**Pseudomonas putida PP_2247, Endoribonuclease**

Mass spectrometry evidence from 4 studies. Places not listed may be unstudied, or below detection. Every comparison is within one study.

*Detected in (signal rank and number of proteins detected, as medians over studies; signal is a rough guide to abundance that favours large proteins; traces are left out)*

cultured cells; no. 1000 of 2600 (3 studies, 56 to 1700)

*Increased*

p-coumarate added to D-alanine and L-malate vs D-alanine and L-malate alone, in engineered Pseudomonas putida KT2440 strain grown in M9 minimal medium: 3.7-fold (n=3)
24 h vs 8 h in deepwell plates, in Pseudomonas putida KT2440 engineered strain 2595: 2.1-fold (n=3)
24 h vs 8 h in tubes, in Pseudomonas putida KT2440 engineered strain 2595: 4.3-fold (n=3)

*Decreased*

L-malate added to D-alanine vs D-alanine alone, in engineered Pseudomonas putida KT2440 strain grown in M9 minimal medium: 6.6-fold (n=3)
0.5 uM PQQ vs DMSO, start-phase culture, in Pseudomonas putida KT2440 cells: 1.8-fold (n=4)
50 uM PQQ vs DMSO, start-phase culture, in Pseudomonas putida KT2440 cells: 3.7-fold (n=4)